# Tomoregulin-2 (Tmeff2) in Mus musculus [Q9QYM9]

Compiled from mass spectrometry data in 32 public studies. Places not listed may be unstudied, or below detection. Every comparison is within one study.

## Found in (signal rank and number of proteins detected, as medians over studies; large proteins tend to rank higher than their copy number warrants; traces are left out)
• cerebrospinal fluid  rank 1100 of 2200 (3 studies, 930 to 1500)
• hippocampal neurons  rank 2900 of 7300 (2 studies, 2900 to 3000)
• cortical neurons  rank 3800 of 8600 (1 study)
• cultured hippocampal neurons  rank 2800 of 4400 (1 study)
• striatum  rank 3900 of 7200 (4 studies, 2000 to 4200)
• hippocampus  rank 3600 of 6300 (8 studies, middle half 3100 to 4300)
• skin fibroblasts  rank 3500 of 5400 (1 study)
• prefrontal cortex  rank 3700 of 5600 (2 studies, 3000 to 4400)
• primary neurons  rank 4800 of 9200 (1 study)
• thalamus  rank 4900 of 8800 (1 study)
• brain  rank 4600 of 7600 (4 studies, 3200 to 5400)
• cerebral cortex  rank 4500 of 6600 (3 studies, 2700 to 5900)

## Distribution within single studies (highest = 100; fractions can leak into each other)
• septum 100, striatum 96, hippocampus 93, tectum 89, down to cerebellum 33

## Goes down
• cyclopiazonic acid (36 h) vs untreated, in cranial motor neurons induced from mouse embryonic stem cells: 1.7-fold (n=2)

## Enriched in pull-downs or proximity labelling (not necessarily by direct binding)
• LysoTag lysosome IP vs mock IP, wild-type VPS35, in anti-HA pull-downs from immortalized mouse embryonic fibroblasts: quantified only in WT lysosome IP (n=6)
• anti-IgLON5 antibody-induced IgLON5 cluster proximity labeling vs control IgG labeling, in primary hippocampal neurons from wild-type neonatal mice cultured to DIV12, biotinylated by antibody-guided proximity labeling: 6.4-fold (n=4)

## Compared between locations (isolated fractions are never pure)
• cerebellum vs frontal cortex, in Mus musculus: 2.3-fold lower (n=8)
• cranial vs spinal motor neurons, both untreated at 0 h, in Mus musculus: 3.1-fold higher (n=2)